MT1H Metallothionein-1H, Homo sapiens

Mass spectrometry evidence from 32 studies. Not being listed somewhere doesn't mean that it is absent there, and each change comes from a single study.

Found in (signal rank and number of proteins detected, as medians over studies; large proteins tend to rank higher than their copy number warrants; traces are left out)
• thyroid	no. 220 of 2200 (1 study)
• trophectoderm-like cells	no. 910 of 8600 (1 study)
• intestinal organoid monolayers (Homo sapiens with microbial community)	no. 1100 of 6300 (1 study)
• kidney organoids	no. 1000 of 3400 (1 study)
• occipital cortex	no. 1100 of 3800 (1 study)
• liver	no. 1300 of 4800 (6 studies, 96 to 3200)
• medulla oblongata	no. 1100 of 2900 (1 study)
• adrenal gland	no. 1300 of 3600 (1 study)
• retina	no. 1000 of 2100 (1 study)
• intestinal organoid monolayers	no. 1800 of 6300 (1 study)
• seminal vesicle	no. 980 of 1800 (1 study)
• parietal cortex	no. 1400 of 3700 (1 study)
• endometrium	no. 1500 of 4000 (1 study)
• temporal lobe	no. 1500 of 3800 (1 study)
• ovary	no. 1300 of 2300 (1 study)
• anus	no. 1400 of 2600 (1 study)
• primary hepatocytes	no. 2100 of 5400 (2 studies, 1800 to 2300)
• NALM-6 cells	no. 2600 of 8100 (1 study)
• renal proximal tubular epithelial cells	no. 2700 of 7500 (1 study)
• renal proximal tubular epithelial cells (Homo sapiens with BK polyomavirus)	no. 2700 of 7500 (1 study)
• embryonic stem cells	no. 2700 of 7200 (1 study)
• hepatocytes	no. 1900 of 3700 (2 studies, 1400 to 2400)
• fibroblasts	no. 3200 of 6800 (1 study)
• hepatocyte spheroids	no. 2400 of 3700 (1 study)
• embryoid bodies	no. 2800 of 4700 (1 study)
• kidney tubules	no. 3100 of 5000 (1 study)
• H9 embryonic stem cells	no. 3000 of 4600 (1 study)
• jejunal enterocytes	no. 3500 of 6200 (1 study)
• iPSC-derived macrophages	no. 4800 of 9100 (1 study)
• induced pluripotent stem cells	no. 4000 of 6200 (3 studies, 950 to 6300)
• THP-1 cells	no. 4600 of 7100 (1 study)
• HFFF-TERT fibroblasts (Homo sapiens with human cytomegalovirus)	no. 4900 of 7300 (1 study)

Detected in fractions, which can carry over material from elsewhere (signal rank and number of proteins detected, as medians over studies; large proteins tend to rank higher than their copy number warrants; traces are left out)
• naive pluripotent stem cells, chromatin	no. 1300 of 5600 (1 study)

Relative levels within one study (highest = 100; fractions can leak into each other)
• NOMO-1 cells 100

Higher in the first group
• human induced pluripotent stem cells differentiated into keratinocytes in culture; day 17 of differentiation vs day 0: 82× (n=5)
• human iPSC-derived macrophages (KOLF2 line) differentiated in culture; LPS (24 h) vs unstimulated: 3.4× (n=3)

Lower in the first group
• cultured human cells; FBL knockdown vs scrambled control, 48 h: 1.8× (n=3)
• cultured human cells; FBL knockdown vs scrambled control, 96 h: 3.6× (n=3)
• cultured human cells; STM METTL3 inhibitor vs DMSO: 1.7× (n=4)
• embryoid bodies differentiated from human HS980 embryonic stem cells vs human HS980 embryonic stem cells; embryoid body differentiation vs undifferentiated stem cells: 4.9× (n=3)
• induced hepatocytes differentiated from human iPSCs in culture vs human induced pluripotent stem cells; induced hepatocytes vs iPSCs, both control: quantified only in iPSC control (n=5)
• human induced pluripotent stem cells differentiated into keratinocytes in culture; passage 0 vs day 17 of differentiation: 11× (n=5)
• human naive pluripotent stem cells differentiated in 2D culture toward trophectoderm; 2% DMSO vs N2B27 medium without DMSO: 3.3×